== Glutaredoxin domain-containing protein (GLRX5) in Cavia porcellus [H0UUY8] ==

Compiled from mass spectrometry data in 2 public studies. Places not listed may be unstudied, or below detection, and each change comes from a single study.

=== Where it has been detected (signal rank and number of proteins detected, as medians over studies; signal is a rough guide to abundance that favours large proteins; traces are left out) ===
* sclera	#3000 of 6100 (1 study)
* retina	#4200 of 6600 (1 study)
* choroid	#4500 of 6700 (1 study)

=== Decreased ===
* aortic constriction plus isoproterenol heart failure vs sham control [left ventricle free wall of guinea pig hearts]: 1.3× (n=4)